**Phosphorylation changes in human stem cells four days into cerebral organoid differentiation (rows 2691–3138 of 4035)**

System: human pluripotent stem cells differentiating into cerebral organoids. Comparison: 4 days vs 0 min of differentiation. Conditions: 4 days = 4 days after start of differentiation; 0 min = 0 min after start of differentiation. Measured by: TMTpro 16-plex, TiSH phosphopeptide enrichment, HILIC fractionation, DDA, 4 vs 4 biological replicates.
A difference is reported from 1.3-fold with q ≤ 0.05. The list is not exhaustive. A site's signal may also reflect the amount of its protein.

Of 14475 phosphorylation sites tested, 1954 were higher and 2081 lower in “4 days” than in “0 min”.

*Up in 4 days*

| Gene | Site | Accession | Factor | q |
| --- | --- | --- | --- | --- |
| PDS5B | S1358 | Q9NTI5 | 1.5× | 0.004 |
| RALGAPA2 | S821 | Q2PPJ7 | 1.5× | 0.01 |
| CCAR2 | S627 | Q8N163 | 1.5× | 0.02 |
| HNRNPUL2 | S655 | Q1KMD3 | 1.5× | 0.04 |
| SMC3 | S1067 | Q9UQE7 | 1.5× | 0.008 |
| AMICA1 | S265 and/or S269 and/or T270 | E9PKK2 | 1.5× | 0.04 |
| RBM15B | T631 | Q8NDT2 | 1.5× | 0.006 |
| PANK2 | S169 | Q9BZ23 | 1.5× | 0.02 |
| SYNRG | S833 | Q9UMZ2 | 1.5× | 0.02 |
| RBM15B | S109 | Q8NDT2 | 1.5× | 0.005 |
| ROCK1 | S1341 | Q13464 | 1.5× | 0.03 |
| SMARCC1 | S830 | Q92922 | 1.5× | 0.02 |
| PWWP2A | S81 | Q96N64 | 1.5× | 0.04 |
| ADNP | S98 | Q9H2P0 | 1.5× | 0.01 |
| SCRIB | S764 | A0A0G2JNZ2 | 1.5× | 0.01 |
| BBX | S844 | Q8WY36 | 1.5× | 0.005 |
| TBKBP1 | S335 | A7MCY6 | 1.5× | 0.05 |
| RSBN1 | T236 | Q5VWQ0 | 1.5× | 0.02 |
| NAP1L4 | S121 | Q99733 | 1.5× | 0.01 |
| LARP4B | S601 | Q92615 | 1.5× | 0.02 |
| TP53BP1 | S1426 | Q12888 | 1.5× | 0.01 |
| RSRC2 | S105 | Q7L4I2 | 1.5× | 0.01 |
| JPT1 | S87 | Q9UK76 | 1.5× | 0.008 |
| ZNF462 | S1356 | Q96JM2 | 1.5× | 0.02 |
| MDC1 | S376 | Q14676 | 1.5× | 0.02 |
| BCLAF1 | T402 | Q9NYF8 | 1.5× | 0.04 |
| TP53BP1 | S525 | Q12888 | 1.5× | 0.01 |
| BCL7B | S134 | Q9BQE9 | 1.5× | 0.03 |
| MAML1 | S303 | Q92585 | 1.5× | 0.02 |
| WAPL | S223 | Q7Z5K2 | 1.5× | 0.006 |
| YAP1 | S109 | P46937 | 1.5× | 0.008 |
| HDGFL2 | S149 | Q7Z4V5 | 1.5× | 0.02 |
| SAFB2 | S787 | Q14151 | 1.5× | 0.02 |
| DDA1 | S95 | Q9BW61 | 1.5× | 0.01 |
| CLASP1 | S646 | Q7Z460 | 1.5× | 0.01 |
| GNAS | S352 | P63092 | 1.5× | 0.02 |
| TP53BP1 | S265 | Q12888 | 1.5× | 0.005 |
| ZNF24 | S38 | P17028 | 1.5× | 0.007 |
| POC5 | S105 | Q8NA72 | 1.5× | 0.02 |
| RGS12 | S671 | O14924 | 1.5× | 0.05 |
| OGFR | S315 | Q9NZT2 | 1.5× | 0.01 |
| TSC2 | S1346 | P49815 | 1.5× | 0.01 |
| ZNF286A | S19 | Q9HBT8 | 1.5× | 0.02 |
| CEP170 | T840 | Q5SW79 | 1.5× | 0.02 |
| NCBP1 | S680 | Q09161 | 1.5× | 0.03 |
| IPO11 | S343 | Q9UI26 | 1.5× | 0.02 |
| AGAP1 | T836 | Q9UPQ3 | 1.5× | 0.02 |
| SNIP1 | S159 | Q8TAD8 | 1.5× | 0.04 |
| TUT4 | S49 | Q5TAX3 | 1.5× | 0.03 |
| NCOA5 | S378 | Q9HCD5 | 1.5× | 0.02 |
| PHF3 | S283 | Q92576 | 1.5× | 0.04 |
| GTF2F1 | S431 | P35269 | 1.5× | 0.05 |
| TNKS1BP1 | S987 | Q9C0C2 | 1.5× | 0.01 |
| MICAL1 | S617 | Q8TDZ2 | 1.5× | 0.006 |
| MAP1B | S1208 | P46821 | 1.5× | 0.009 |
| SYNRG | S812 | Q9UMZ2 | 1.5× | 0.008 |
| TLE1 | S286 | Q04724 | 1.5× | 0.01 |
| TP53INP1 | S156 | Q96A56 | 1.5× | 0.03 |
| BCL9 | S35 | O00512 | 1.5× | 0.04 |
| PML | S403 | P29590 | 1.5× | 0.04 |
| LMNB2 | S426 | Q03252 | 1.5× | 0.02 |
| C11orf57 | S92 | E9PSC8 | 1.5× | 0.02 |
| SALL2 | S121 | Q9Y467 | 1.5× | 0.006 |
| JUP | S665 | P14923 | 1.5× | 0.007 |
| EML1 | S135 | O00423 | 1.5× | 0.02 |
| PHACTR4 | S464 | Q8IZ21 | 1.5× | 0.006 |
| PTPN13 | S911 | Q12923 | 1.5× | 0.01 |
| TPI1 | T28 | P60174 | 1.5× | 0.01 |
| FKBP3 | S36 | Q00688 | 1.5× | 0.008 |
| INTS1 | S1318 | Q8N201 | 1.5× | 0.03 |
| FUNDC2 | S151 | Q9BWH2 | 1.5× | 0.02 |
| NCOA2 | S698 | Q15596 | 1.5× | 0.05 |
| CLASP1 | S572 | Q7Z460 | 1.5× | 0.02 |
| PHF14 | S835 | O94880 | 1.5× | 0.02 |
| TJAP1 | T547 | Q5JTD0 | 1.5× | 0.01 |
| PPHLN1 | S147 | Q8NEY8 | 1.5× | 0.03 |
| PRKAB2 | S39 | O43741 | 1.5× | 0.02 |
| SMARCC1 | T368 | Q92922 | 1.5× | 0.03 |
| MAP1B | S1443 | P46821 | 1.5× | 0.01 |
| MAP3K1 | S252 | Q13233 | 1.5× | 0.04 |
| ATAD2 | S61 | Q6PL18 | 1.5× | 0.02 |
| ARID1A | S1798 | O14497 | 1.5× | 0.02 |
| REPIN1 | S329 | Q9BWE0 | 1.5× | 0.04 |
| CEP170 | S1165 | Q5SW79 | 1.5× | 0.02 |
| WIPF3 | S149 | A6NGB9 | 1.5× | 0.02 |
| BAZ1B | S312 | Q9UIG0 | 1.5× | 0.02 |
| ZNF800 | S647 | Q2TB10 | 1.5× | 0.01 |
| ZNF513 | S541 | Q8N8E2 | 1.5× | 0.01 |
| ANKRD11 | S276 | Q6UB99 | 1.5× | 0.02 |
| ZNF609 | S804 | O15014 | 1.5× | 0.008 |
| PNN | S68 | Q9H307 | 1.5× | 0.04 |
| JPT1 | S88 | Q9UK76 | 1.5× | 0.01 |
| RLF | S632 | Q13129 | 1.5× | 0.004 |
| ELAVL2 | S221 | Q12926 | 1.5× | 0.02 |
| RSRC1 | S5 | Q96IZ7 | 1.5× | 0.05 |
| CEP170 | S488 | Q5SW79 | 1.5× | 0.009 |
| CTNNBL1 | S550 | A0A087WUB9 | 1.5× | 0.005 |
| SMARCC2 | S841 | Q8TAQ2 | 1.5× | 0.02 |
| GAP43 | S142 | P17677 | 1.5× | 0.05 |
| SIN3A | S1198 | Q96ST3 | 1.5× | 0.04 |
| NEDD4 | S670 | P46934 | 1.5× | 0.02 |
| LEO1 | S179 | Q8WVC0 | 1.5× | 0.01 |
| SOS1 | S1210 | Q07889 | 1.5× | 0.03 |
| LUC7L | S336 | Q9NQ29 | 1.4× | 0.01 |
| FNBP4 | S499 | Q8N3X1 | 1.4× | 0.02 |
| PARD3 | S174 | Q8TEW0 | 1.4× | 0.02 |
| HNRNPC | S260 | P07910 | 1.4× | 0.006 |
| XKR5 | S622 | Q6UX68 | 1.4× | 0.04 |
| CHAMP1 | S184 | Q96JM3 | 1.4× | 0.006 |
| CHD7 | S2956 | Q9P2D1 | 1.4× | 0.005 |
| DCP1B | S275 | Q8IZD4 | 1.4× | 0.05 |
| REPS1 | S392 | Q96D71 | 1.4× | 0.05 |
| CDK17 | S180 | Q00537 | 1.4× | 0.04 |
| YAP1 | T110 | P46937 | 1.4× | 0.01 |
| GREB1 | S1160 | Q4ZG55 | 1.4× | 0.01 |
| TP53BP1 | S1114 | Q12888 | 1.4× | 0.004 |
| ARID1A | S1604 | O14497 | 1.4× | 0.02 |
| C1orf226 | S258 | A1L170 | 1.4× | 0.01 |
| PRKDC | S4026 | P78527 | 1.4× | 0.01 |
| APC | S1038 | P25054 | 1.4× | 0.01 |
| MAGOH | S106 | P61326 | 1.4× | 0.02 |
| CHD4 | T1553 | Q14839 | 1.4× | 0.004 |
| FAM234A | S21 | Q9H0X4 | 1.4× | 0.03 |
| WWC2 | S985 | Q6AWC2 | 1.4× | 0.04 |
| ZNF618 | S176 | Q5T7W0 | 1.4× | 0.04 |
| SIK3 | S551 | Q9Y2K2 | 1.4× | 0.009 |
| SNTB2 | S110 | Q13425 | 1.4× | 0.01 |
| CENPA | S19 | P49450 | 1.4× | 0.04 |
| METTL3 | S50 | Q86U44 | 1.4× | 0.004 |
| CPSF7 | S194 | Q8N684 | 1.4× | 0.05 |
| PLEKHG3 | S1028 | A1L390 | 1.4× | 0.02 |
| BUD13 | T135 | Q9BRD0 | 1.4× | 0.01 |
| ARK2N | S66 | Q96B23 | 1.4× | 0.009 |
| RBM12B | S591 | Q8IXT5 | 1.4× | 0.03 |
| ZNF609 | S467 | O15014 | 1.4× | 0.01 |
| SPIRE1 | T509 | Q08AE8 | 1.4× | 0.01 |
| MSL2 | S345 | Q9HCI7 | 1.4× | 0.02 |
| MAP3K1 | S924 | Q13233 | 1.4× | 0.01 |
| RBM15B | S10 | Q8NDT2 | 1.4× | 0.02 |
| AGAP1 | S521 | Q9UPQ3 | 1.4× | 0.005 |
| MYBL2 | T266 | P10244 | 1.4× | 0.01 |
| ZRANB2 | S120 | O95218 | 1.4× | 0.03 |
| KIAA1671 | S1701 | Q9BY89 | 1.4× | 0.04 |
| BCL9 | S687 | O00512 | 1.4× | 0.02 |
| RICTOR | S1591 | Q6R327 | 1.4× | 0.04 |
| TTC28 | S28 | Q96AY4 | 1.4× | 0.02 |
| POLI | S502 | Q9UNA4 | 1.4× | 0.03 |
| PLCD1 | T457 | P51178 | 1.4× | 0.008 |
| GON4L | S1255 | Q3T8J9 | 1.4× | 0.02 |
| RPRD2 | S374 | Q5VT52 | 1.4× | 0.03 |
| FKBP3 | S34 | Q00688 | 1.4× | 0.02 |
| ABI2 | S183 | Q9NYB9 | 1.4× | 0.01 |
| SMARCA4 | T1396 | P51532 | 1.4× | 0.04 |
| HDGF | S132 | P51858 | 1.4× | 0.005 |
| FCHO2 | S403 | Q0JRZ9 | 1.4× | 0.008 |
| ZFP37 | S274 | Q9Y6Q3 | 1.4× | 0.02 |
| SCRIB | S1140 | A0A0G2JNZ2 | 1.4× | 0.008 |
| RBMX2 | S314 | Q9Y388 | 1.4× | 0.01 |
| CROCC | S1660 | Q5TZA2 | 1.4× | 0.03 |
| MICAL3 | S977 | Q7RTP6 | 1.4× | 0.01 |
| PTBP1 | S141 | P26599 | 1.4× | 0.006 |
| SEC31A | S527 | O94979 | 1.4× | 0.005 |
| CDC14A | S484 | Q9UNH5 | 1.4× | 0.03 |
| CRK | S41 | P46108 | 1.4× | 0.01 |
| SPEN | T1619 | Q96T58 | 1.4× | 0.008 |
| UVRAG | S509 | Q9P2Y5 | 1.4× | 0.01 |
| SPECC1L | S54 | Q69YQ0 | 1.4× | 0.02 |
| ZNF608 | S1402 | Q9ULD9 | 1.4× | 0.02 |
| LRP2 | S1587 and/or T1590 | P98164 | 1.4× | 0.005 |
| EIF3C | S166 | Q99613 | 1.4× | 0.02 |
| MYH10 | S1937 | P35580 | 1.4× | 0.04 |
| LINC00479 | T117 | Q96M42 | 1.4× | 0.02 |
| KIF1B | S1454 | O60333 | 1.4× | 0.02 |
| DEK | T13 | P35659 | 1.4× | 0.02 |
| HNRNPDL | S241 | O14979 | 1.4× | 0.006 |
| SAMD1 | T107 | Q6SPF0 | 1.4× | 0.009 |
| SPTBN1 | S2128 | Q01082 | 1.4× | 0.01 |
| HIVEP1 | S65 | F5H212 | 1.4× | 0.04 |
| SLC4A8 | S246 | Q2Y0W8 | 1.4× | 0.03 |
| BPTF | S572 | Q12830 | 1.4× | 0.04 |
| LRATD2 | T288 | Q96KN1 | 1.4× | 0.03 |
| MICALL1 | S640 | Q8N3F8 | 1.4× | 0.005 |
| CHAMP1 | S87 | Q96JM3 | 1.4× | 0.005 |
| INPP5F | S830 | Q9Y2H2 | 1.4× | 0.04 |
| MSL3 | S400 | Q8N5Y2 | 1.4× | 0.01 |
| MTFR1L | S103 | Q9H019 | 1.4× | 0.008 |
| SKI | S343 | P12755 | 1.4× | 0.04 |
| PPP1R18 | S224 | Q6NYC8 | 1.4× | 0.008 |
| ILF3 | S476 | Q12906 | 1.4× | 0.01 |
| H1-5 | S2 | P16401 | 1.4× | 0.006 |
| FSCN1 | S39 | Q16658 | 1.4× | 0.02 |
| SRSF9 | S211 | Q13242 | 1.4× | 0.009 |
| BRD3 | S263 | Q15059 | 1.4× | 0.007 |
| HUWE1 | S2888 | Q7Z6Z7 | 1.4× | 0.02 |
| DDX17 | S606 | Q92841 | 1.4× | 0.03 |
| GATAD2B | S486 | Q8WXI9 | 1.4× | 0.005 |
| THRAP3 | S320 | Q9Y2W1 | 1.4× | 0.004 |
| NF1 | S2543 | P21359 | 1.4× | 0.02 |
| CLASP1 | S1223 | Q7Z460 | 1.4× | 0.006 |
| USP24 | S2047 | Q9UPU5 | 1.4× | 0.008 |
| BCLAF1 | S714 | Q9NYF8 | 1.4× | 0.05 |
| MED12 | S700 | Q93074 | 1.4× | 0.02 |
| MN1 | S1081 | Q10571 | 1.4× | 0.03 |
| MAP3K1 | S923 | Q13233 | 1.4× | 0.02 |
| CDK16 | S95 | Q00536 | 1.4× | 0.02 |
| ANKS1A | S381 | Q92625 | 1.4× | 0.05 |
| RSF1 | S1345 | Q96T23 | 1.4× | 0.006 |
| GCFC2 | S180 | P16383 | 1.4× | 0.01 |
| ALG13 | S443 | Q9NP73 | 1.4× | 0.01 |
| MAP3K7 | S459 | O43318 | 1.4× | 0.02 |
| MECP2 | S80 | P51608 | 1.4× | 0.005 |
| ATP11A | S740 | P98196 | 1.4× | 0.007 |
| RCOR1 | S460 | Q9UKL0 | 1.4× | 0.02 |
| TCF20 | S1259 | Q9UGU0 | 1.4× | 0.03 |
| RAD54L2 | S1155 | Q9Y4B4 | 1.4× | 0.02 |
| STIM1 | S512 | Q13586 | 1.4× | 0.03 |
| SPEN | S1005 | Q96T58 | 1.4× | 0.01 |
| DYRK1A | Y321 | Q13627 | 1.4× | 0.01 |
| PTGES3 | S113 | Q15185 | 1.4× | 0.05 |
| MEX3A | S428 | A1L020 | 1.4× | 0.02 |
| TIAM1 | S231 | Q13009 | 1.4× | 0.03 |
| DCP1A | S525 | Q9NPI6 | 1.4× | 0.006 |
| VAPB | S159 | O95292 | 1.4× | 0.04 |
| ZC3H18 | S83 | Q86VM9 | 1.4× | 0.03 |

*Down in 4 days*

| Gene name | Residue | Accession | Factor | q |
| --- | --- | --- | --- | --- |
| MYCN | S355 | P04198 | 1.5× | 0.01 |
| GRSF1 | S187 | F5H5I6 | 1.5× | 0.04 |
| RAI14 | S318 | Q9P0K7 | 1.5× | 0.04 |
| SRRM2 | S1424 | Q9UQ35 | 1.5× | 0.006 |
| CD44 | S706 | P16070 | 1.5× | 0.02 |
| MGA | S1457 | Q8IWI9 | 1.5× | 0.006 |
| BRD4 | S1126 | O60885 | 1.5× | 0.02 |
| GTF2I | S831 | P78347 | 1.5× | 0.02 |
| JPT1 | S79 | Q9UK76 | 1.5× | 0.02 |
| FTH1 | S179 | P02794 | 1.5× | 0.01 |
| MAP7D3 | S441 | Q8IWC1 | 1.5× | 0.003 |
| PALM2AKAP2 | S979 | Q9Y2D5 | 1.5× | 0.006 |
| DPPA4 | T215 | Q7L190 | 1.5× | 0.02 |
| IRS2 | S608 | Q9Y4H2 | 1.5× | 0.04 |
| PPRC1 | S547 | Q5VV67 | 1.5× | 0.02 |
| MACF1 | S5422 | Q9UPN3-2 | 1.5× | 0.04 |
| MASTL | S512 | Q96GX5 | 1.5× | 0.02 |
| SIPA1L1 | S1255 | O43166 | 1.5× | 0.03 |
| ARHGAP27 | S466 | Q6ZUM4 | 1.5× | 0.008 |
| SPTBN1 | S2138 | Q01082 | 1.5× | 0.006 |
| AFDN | S1512 | P55196 | 1.5× | 0.005 |
| TBC1D23 | S474 | Q9NUY8 | 1.5× | 0.008 |
| FAF1 | S582 | Q9UNN5 | 1.5× | 0.008 |
| ZMYM3 | T826 | Q14202 | 1.5× | 0.02 |
| NOP58 | S502 | Q9Y2X3 | 1.5× | 0.03 |
| ARHGEF40 | T1516 | Q8TER5 | 1.5× | 0.03 |
| KATNA1 | T81 | O75449 | 1.5× | 0.02 |
| IRF2BPL | S639 | Q9H1B7 | 1.5× | 0.02 |
| KIF21A | T579 | Q7Z4S6 | 1.5× | 0.03 |
| ACIN1 | S825 | Q9UKV3 | 1.5× | 0.03 |
| TNIK | S640 | Q9UKE5 | 1.5× | 0.04 |
| PPP1R12A | S304 | O14974 | 1.5× | 0.02 |
| ZNF589 | S190 | Q86UQ0 | 1.5× | 0.04 |
| ACACA | S2343 | Q13085 | 1.5× | 0.04 |
| LEMD3 | S331 | Q9Y2U8 | 1.5× | 0.02 |
| ATXN2 | S784 | Q99700 | 1.5× | 0.01 |
| RACGAP1 | S274 | Q9H0H5 | 1.5× | 0.04 |
| SEMA6A | S887 | Q9H2E6 | 1.5× | 0.02 |
| L1RE1 | T203 | Q9UN81 | 1.5× | 0.01 |
| NPM1 | S143 | P06748 | 1.5× | 0.03 |
| RANBP2 | S2276 | P49792 | 1.5× | 0.003 |
| SNRPA | T118 | P09012 | 1.5× | 0.01 |
| KRT18 | S15 | P05783 | 1.5× | 0.02 |
| MPHOSPH9 | S937 | Q99550 | 1.5× | 0.02 |
| KIF2C | T87 | Q99661 | 1.5× | 0.02 |
| BCL9L | S131 | Q86UU0 | 1.5× | 0.005 |
| QSER1 | S1211 | Q2KHR3 | 1.5× | 0.004 |
| SERBP1 | S234 | Q8NC51 | 1.5× | 0.003 |
| TCOF1 | S328 | Q13428 | 1.5× | 0.007 |
| PEAK1 | S1217 | Q9H792 | 1.5× | 0.01 |
| PALM2AKAP2 | T1011 | Q9Y2D5 | 1.5× | 0.04 |
| FLNA | S2152 | P21333 | 1.5× | 0.05 |
| VDAC2 | S115 | P45880 | 1.5× | 0.005 |
| GTF3C2 | S220 | Q8WUA4 | 1.5× | 0.05 |
| UBAP2L | S609 | Q14157 | 1.5× | 0.003 |
| NPM1 | S254 | P06748 | 1.5× | 0.003 |
| TACC2 | S2256 | O95359 | 1.5× | 0.01 |
| ZNRF2 | S145 | Q8NHG8 | 1.5× | 0.02 |
| MKI67 | S859 | P46013 | 1.5× | 0.04 |
| BPTF | S2682 | Q12830 | 1.5× | 0.04 |
| ATAD2B | S1338 | Q9ULI0 | 1.5× | 0.04 |
| MYBBP1A | S1267 | Q9BQG0 | 1.5× | 0.003 |
| DHX29 | S200 | Q7Z478 | 1.5× | 0.003 |
| FAM117B | S53 | Q6P1L5 | 1.5× | 0.01 |
| TBC1D13 | S183 | Q9NVG8 | 1.5× | 0.02 |
| GTSE1 | S582 | Q9NYZ3 | 1.5× | 0.01 |
| ZFHX2 | T946 | Q9C0A1 | 1.5× | 0.009 |
| MSL3B | S201 | P0C860 | 1.5× | 0.03 |
| PARP2 | S34 | Q9UGN5 | 1.5× | 0.01 |
| CEBPZ | S629 | Q03701 | 1.5× | 0.004 |
| RSL1D1 | S361 | O76021 | 1.5× | 0.003 |
| NCOR2 | T2392 | Q9Y618 | 1.5× | 0.02 |
| NHSL3 | S342 | Q9P206 | 1.5× | 0.005 |
| NCOR2 | T1455 | Q9Y618 | 1.5× | 0.01 |
| SIPA1L1 | T1551 | O43166 | 1.5× | 0.04 |
| SRBD1 | S90 | Q8N5C6 | 1.5× | 0.02 |
| MBD3 | S85 | O95983 | 1.5× | 0.005 |
| ARHGAP21 | T747 | Q5T5U3 | 1.5× | 0.009 |
| OBI1 | S719 | Q5W0B1 | 1.5× | 0.009 |
| HNRNPC | S162 | P07910 | 1.5× | 0.009 |
| VAMP8 | T54 | Q9BV40 | 1.5× | 0.03 |
| VPS13D | S1699 | Q5THJ4 | 1.5× | 0.03 |
| LURAP1 | S213 | Q96LR2 | 1.5× | 0.01 |
| LSG1 | S340 | Q9H089 | 1.5× | 0.02 |
| RAP1GAP2 | S45 | Q684P5 | 1.5× | 0.03 |
| FAM178A | S68 | A0A3B3IRS8 | 1.5× | 0.03 |
| ZYX | S267 | Q15942 | 1.5× | 0.01 |
| MCM2 | S381 | P49736 | 1.5× | 0.03 |
| ZBTB8A | S167 | Q96BR9 | 1.5× | 0.01 |
| ERCC6 | S158 | P0DP91 | 1.5× | 0.006 |
| FEZ1 | S58 | Q99689 | 1.5× | 0.02 |
| USP54 | S671 | Q70EL1 | 1.5× | 0.03 |
| PKMYT1 | S160 | Q99640 | 1.5× | 0.02 |
| CWC22 | S39 | Q9HCG8 | 1.5× | 0.008 |
| IWS1 | T725 | Q96ST2 | 1.5× | 0.007 |
| KIF20B | S1588 | Q96Q89 | 1.5× | 0.02 |
| EXOSC10 | T846 | Q01780 | 1.5× | 0.04 |
| TUT1 | T329 | Q9H6E5 | 1.5× | 0.02 |
| FAM83G | S356 | A6ND36 | 1.5× | 0.03 |
| DCP2 | S329 | Q8IU60 | 1.5× | 0.005 |
| GPRIN1 | S704 | Q7Z2K8 | 1.5× | 0.02 |
| IQCJ-SCHIP1 | S193 | B3KU38 | 1.5× | 0.02 |
| EMD | S110 | P50402 | 1.5× | 0.03 |
| MKI67 | S1375 | P46013 | 1.5× | 0.02 |
| NUP35 | S73 | Q8NFH5 | 1.5× | 0.006 |
| PSIP1 | S177 | O75475 | 1.5× | 0.02 |
| ARFGEF2 | S277 | Q9Y6D5 | 1.5× | 0.04 |
| TOP2A | S1106 | P11388 | 1.5× | 0.01 |
| POM121 | S108 | Q96HA1 | 1.5× | 0.02 |
| MTDH | S568 | Q86UE4 | 1.5× | 0.02 |
| USP9X | S2547 | Q93008 | 1.5× | 0.02 |
| ARAP3 | S695 | Q8WWN8 | 1.5× | 0.01 |
| IRF2BPL | S659 | Q9H1B7 | 1.5× | 0.004 |
| RRP36 | S73 | Q96EU6 | 1.5× | 0.004 |
| SETDB1 | S1066 | Q15047 | 1.5× | 0.004 |
| GRAMD1A | S59 | Q96CP6 | 1.5× | 0.03 |
| SSH3 | S87 | Q8TE77 | 1.5× | 0.01 |
| AUTS2 | S1250 | Q8WXX7 | 1.5× | 0.03 |
| CHMP2B | S199 | Q9UQN3 | 1.5× | 0.005 |
| TNKS1BP1 | T1282 | Q9C0C2 | 1.5× | 0.01 |
| ANKZF1 | S361 | Q9H8Y5 | 1.5× | 0.04 |
| MPHOSPH6 | T147 | Q99547 | 1.5× | 0.02 |
| FAN1 | S179 | Q9Y2M0 | 1.5× | 0.007 |
| ARFGEF2 | S1511 | Q9Y6D5 | 1.5× | 0.01 |
| CIT | S582 | O14578 | 1.5× | 0.02 |
| UGP2 | S13 | Q16851 | 1.5× | 0.04 |
| NUP43 | S299 | Q8NFH3 | 1.5× | 0.02 |
| MAP3K21 | S528 | Q5TCX8 | 1.5× | 0.02 |
| PARN | S163 | O95453 | 1.5× | 0.007 |
| NOC2L | S672 | Q9Y3T9 | 1.5× | 0.01 |
| PCDH1 | S962 | Q08174 | 1.5× | 0.01 |
| MELK | S356 | Q14680 | 1.5× | 0.005 |
| EEF2 | S279 | P13639 | 1.5× | 0.006 |
| NUP50 | T246 | Q9UKX7 | 1.5× | 0.007 |
| POM121 | S314 | Q96HA1 | 1.5× | 0.02 |
| WDR44 | S96 | Q5JSH3 | 1.5× | 0.004 |
| VDAC1 | S104 | P21796 | 1.5× | 0.005 |
| FGD4 | S392 | Q96M96 | 1.5× | 0.02 |
| MKI67 | T1315 | P46013 | 1.5× | 0.02 |
| PLEKHA5 | S607 | Q9HAU0 | 1.5× | 0.007 |
| TJP2 | S150 | Q9UDY2 | 1.5× | 0.01 |
| ANK2 | S3793 | Q01484 | 1.5× | 0.01 |
| ARAP1 | S70 | Q96P48 | 1.5× | 0.03 |
| GRB10 | S418 | Q13322 | 1.5× | 0.04 |
| VPS8 | S26 | Q8N3P4 | 1.5× | 0.03 |
| NSD1 | S822 | Q96L73 | 1.5× | 0.006 |
| BCL9L | S88 | Q86UU0 | 1.5× | 0.005 |
| PKP2 | S251 | Q99959 | 1.5× | 0.007 |
| NDC1 | T414 | Q9BTX1 | 1.5× | 0.02 |
| BOD1L1 | S2905 | Q8NFC6 | 1.5× | 0.005 |
| IMPDH2 | S122 | P12268 | 1.5× | 0.02 |
| CCDC138 | S469 | Q96M89 | 1.5× | 0.02 |
| IRS2 | S1203 | Q9Y4H2 | 1.5× | 0.02 |
| ZSWIM8 | S53 | A7E2V4 | 1.5× | 0.02 |
| ADD2 | S613 | P35612 | 1.5× | 0.007 |
| AUTS2 | S1233 | Q8WXX7 | 1.5× | 0.007 |
| RANBP10 | S369 | A0A0D9SEU5 | 1.5× | 0.05 |
| CDCA7L | S117 | Q96GN5 | 1.5× | 0.03 |
| UTP14A | S569 | Q9BVJ6 | 1.5× | 0.04 |
| NHSL3 | S612 | Q9P206 | 1.5× | 0.03 |
| TOP2A | S1247 | P11388 | 1.5× | 0.005 |
| BRD9 | T103 | Q9H8M2 | 1.5× | 0.04 |
| ARHGAP11A | T323 | Q6P4F7 | 1.5× | 0.02 |
| ANK2 | S1882 | Q01484 | 1.5× | 0.007 |
| ZC2HC1A | S223 | Q96GY0 | 1.5× | 0.007 |
| POLA2 | T130 | Q14181 | 1.5× | 0.008 |
| SMNDC1 | S201 | O75940 | 1.5× | 0.01 |
| SH2D3A | S125 | Q9BRG2 | 1.5× | 0.03 |
| NUMA1 | T2055 | Q14980 | 1.5× | 0.03 |
| LEMD2 | S139 | Q8NC56 | 1.5× | 0.02 |
| CLSPN | S954 | Q9HAW4 | 1.5× | 0.02 |
| PTPN1 | S386 | P18031 | 1.5× | 0.009 |
| ZYX | S259 | Q15942 | 1.5× | 0.01 |
| PSMA5 | S56 | P28066 | 1.5× | 0.02 |
| PCYT1A | S323 | P49585 | 1.5× | 0.01 |
| DUS2 | S445 | Q9NX74 | 1.5× | 0.03 |
| PLEKHA5 | T868 | Q9HAU0 | 1.5× | 0.03 |
| TOP1 | S97 | P11387 | 1.5× | 0.02 |
| FGD6 | S1288 | Q6ZV73 | 1.5× | 0.03 |
| KIF16B | S575 | Q96L93 | 1.5× | 0.05 |
| MKI67 | T2325 | P46013 | 1.5× | 0.01 |
| MAP1A | S1600 | P78559 | 1.5× | 0.03 |
| NCL | S619 | P19338 | 1.5× | 0.01 |
| SPTBN1 | T2320 | Q01082 | 1.5× | 0.004 |
| SLTM | T69 | Q9NWH9 | 1.5× | 0.04 |
| HSPD1 | S67 | P10809 | 1.5× | 0.05 |
| LIG1 | S51 | P18858 | 1.5× | 0.005 |
| WEE1 | S139 | P30291 | 1.5× | 0.006 |
| PLEKHA7 | S556 | Q6IQ23 | 1.5× | 0.01 |
| PYM1 | T112 | Q9BRP8 | 1.5× | 0.05 |
| AFDN | T1330 | P55196 | 1.5× | 0.007 |
| MKI67 | S1861 | P46013 | 1.5× | 0.005 |
| ORC1 | T230 | Q13415 | 1.5× | 0.03 |
| CLIP2 | S294 | Q9UDT6 | 1.5× | 0.009 |
| TPR | T1650 | P12270 | 1.5× | 0.02 |
| SPAG9 | S251 | O60271 | 1.5× | 0.007 |
| PNISR | S290 | Q8TF01 | 1.5× | 0.02 |
| FAM110C | S202 | Q1W6H9 | 1.5× | 0.04 |
| FXR1 | T511 | P51114 | 1.5× | 0.05 |
| DAPK1 | S725 | P53355 | 1.5× | 0.02 |
| SIPA1L1 | T239 | O43166 | 1.5× | 0.03 |
| ZC3H12A | S344 | Q5D1E8 | 1.5× | 0.04 |
| KLHL24 | S19 | Q6TFL4 | 1.5× | 0.01 |
| ARHGEF26 | S124 | Q96DR7 | 1.5× | 0.01 |
| TJP1 | T363 | Q07157 | 1.5× | 0.01 |
| NOLC1 | S538 | Q14978 | 1.5× | 0.005 |
| NAV1 | S391 | Q8NEY1 | 1.5× | 0.006 |
| MASTL | S370 | Q96GX5 | 1.5× | 0.02 |
| MAP4K4 | S639 | O95819 | 1.5× | 0.02 |
| PDS5B | T1367 | Q9NTI5 | 1.5× | 0.05 |
| DYNC1LI2 | S383 | O43237 | 1.5× | 0.02 |
| RPL7 | T17 | P18124 | 1.5× | 0.03 |
| DDX54 | S782 | Q8TDD1 | 1.5× | 0.03 |
| CD2AP | S510 | Q9Y5K6 | 1.5× | 0.005 |
| PLCB3 | S1105 | Q01970 | 1.5× | 0.006 |
| ARHGAP11A | S868 | Q6P4F7 | 1.5× | 0.04 |
| CGN | S258 | Q9P2M7 | 1.5× | 0.005 |
| CLCN7 | S61 | P51798 | 1.5× | 0.007 |
| IRS2 | T520 | Q9Y4H2 | 1.5× | 0.04 |
| TOP2A | S1354 | P11388 | 1.5× | 0.01 |
| MPZL1 | S219 | O95297 | 1.5× | 0.04 |
| MFF | S157 | Q9GZY8 | 1.5× | 0.006 |
| KRT8 | S274 | P05787 | 1.5× | 0.009 |
| ASPSCR1 | S275 | Q9BZE9 | 1.5× | 0.007 |